# Smyd5 (Protein-lysine N-trimethyltransferase SMYD5), Rattus norvegicus [D3ZII8]

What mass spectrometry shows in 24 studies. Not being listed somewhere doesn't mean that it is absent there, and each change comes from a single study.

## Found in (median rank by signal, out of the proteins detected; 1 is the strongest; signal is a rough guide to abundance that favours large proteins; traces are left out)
PC12 cells [rank 1300 of 3900 (1 study)]
spinal cord [rank 2700 of 6700 (2 studies, 2100 to 3200)]
heart primordium [rank 2900 of 7200 (1 study)]
heart left ventricle [rank 2200 of 3900 (1 study)]
primitive heart tube [rank 3200 of 7100 (1 study)]
liver [rank 2400 of 3500 (1 study)]
heart [rank 2700 of 4500 (4 studies, 2400 to 4000)]
left ventricle [rank 3100 of 5400 (1 study)]
right atrium [rank 3200 of 5700 (1 study)]
medial amygdala [rank 2900 of 4500 (1 study)]
medial prefrontal cortex [rank 2900 of 4500 (1 study)]
hippocampus [rank 3600 of 6800 (4 studies, 3300 to 3900)]
frontal cortex [rank 3500 of 6700 (1 study)]
right ventricle [rank 3200 of 5300 (1 study)]
cerebellar white matter [rank 3100 of 4900 (1 study)]
left atrium [rank 3500 of 5600 (1 study)]
cortical neurons [rank 3200 of 4700 (1 study)]
INS-1E cells [rank 4700 of 10000 (1 study)]
submandibular gland [rank 3200 of 4700 (1 study)]
cultured neuronal cells [rank 3800 of 6300 (1 study)]
NR8383 cells [rank 3800 of 6000 (1 study)]

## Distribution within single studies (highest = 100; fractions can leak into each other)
fractions of INS-1E cells: cytoplasm 100, whole 34

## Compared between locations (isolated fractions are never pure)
cytoplasm vs total lysate [Rattus norvegicus INS-1E cells]: 2.3× higher (n=3)
membrane fraction vs total lysate [Rattus norvegicus INS-1E cells]: quantified only in total (n=3)
nucleus vs total lysate [Rattus norvegicus INS-1E cells]: quantified only in total (n=3)